Title: Igk Igk protein in Mus musculus

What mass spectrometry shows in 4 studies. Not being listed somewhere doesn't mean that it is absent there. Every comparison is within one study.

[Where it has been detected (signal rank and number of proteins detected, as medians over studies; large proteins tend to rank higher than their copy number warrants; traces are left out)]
* synovial fluid	rank 45 of 2000 (1 study)
* afferent mesenteric lymph	rank 210 of 330 (1 study)
* efferent mesenteric lymph	rank 220 of 350 (1 study)
* striatum	rank 3500 of 7800 (1 study)

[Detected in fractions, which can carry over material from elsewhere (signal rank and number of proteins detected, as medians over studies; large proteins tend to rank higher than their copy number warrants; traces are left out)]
* spleen, integral membranes	rank 400 of 2200 (1 study)